# Related to yeast Vacuolar Protein Sorting factor (vps-32.1), Caenorhabditis elegans

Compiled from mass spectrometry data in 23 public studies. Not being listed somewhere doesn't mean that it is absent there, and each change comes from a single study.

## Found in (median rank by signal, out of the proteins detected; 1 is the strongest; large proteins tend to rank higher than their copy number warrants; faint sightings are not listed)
* whole organism | no. 800 of 3800 (7 studies, 200 to 2300)
* embryo | no. 710 of 1900 (1 study)
* whole animal | no. 1100 of 4300 (3 studies, 1000 to 1400)
* whole body | no. 1500 of 5100 (5 studies, 960 to 2100)
* adult worm | no. 1000 of 2100 (1 study)
* intestine | no. 1300 of 2100 (1 study)
* gonad | no. 1500 of 2500 (1 study)
* dauer larva | no. 1700 of 3100 (1 study)
* young adult | no. 2300 of 5200 (2 studies, 2000 to 2600)
* larva | no. 1900 of 3300 (1 study)

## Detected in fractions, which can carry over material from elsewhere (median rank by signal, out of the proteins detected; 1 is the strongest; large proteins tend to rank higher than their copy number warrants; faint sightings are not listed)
* whole-animal lysate, soluble fraction | no. 1200 of 4000 (1 study)

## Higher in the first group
* UV-B (60 mJ/cm2, 6 h) vs mock treatment — whole L1 larvae of Caenorhabditis elegans (wild type N2) — 1.5× (n=5)
* day 6 vs day 0, wild type — insoluble protein aggregates from Caenorhabditis elegans — quantified only in wt D6 (n=3)
* day 5 vs day 1 of adulthood, wild type — whole adult C. elegans worms — 1.8× (n=4)

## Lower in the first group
* added Sip1 vs no added chaperone — insoluble fraction of lysate from non-synchronized hsp-17 deletion Caenorhabditis elegans heated at 37 °C — 14× (n=4)